Title: Superoxide dismutase [Mn] 3.2, mitochondrial (SODA.1), Zea mays

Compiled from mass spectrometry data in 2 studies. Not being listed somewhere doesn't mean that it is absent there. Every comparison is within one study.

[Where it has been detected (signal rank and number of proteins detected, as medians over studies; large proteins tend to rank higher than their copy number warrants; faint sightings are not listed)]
embryo [no. 630 of 1400 (1 study)]
callus [no. 780 of 1400 (1 study)]

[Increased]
callus induced from immature embryo (one month) vs immature embryo — callus induced in culture from immature zygotic embryos of maize Tuxpeño VS-535 vs immature zygotic embryos of maize Tuxpeño VS-535 — 2.2-fold (n=3)
mature embryo vs immature embryo — mature zygotic embryos of maize Tuxpeño VS-535 vs immature zygotic embryos of maize Tuxpeño VS-535 — 3.1-fold (n=3)
SLB-resistant line L66 vs susceptible line L51, 4 days after B. maydis inoculation — leaves of popcorn (Zea mays) inbred plants at V4 stage inoculated with Bipolaris maydis — 13-fold (n=3)